Methanococcus maripaludis Large ribosomal subunit protein uL3 (rpl3)

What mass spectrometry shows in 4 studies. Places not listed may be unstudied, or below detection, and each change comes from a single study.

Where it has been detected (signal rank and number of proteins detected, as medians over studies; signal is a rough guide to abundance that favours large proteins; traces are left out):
cultured cells: #31 of 710 (4 studies, 22 to 43)
cultured cells (Methanococcus maripaludis with Desulfovibrio vulgaris): #93 of 3000 (1 study)

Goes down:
HR2 coculture sample 1000 vs ancestral coculture [syntrophic coculture of Methanococcus maripaludis and Desulfovibrio vulgaris]: 2.2× (n=5)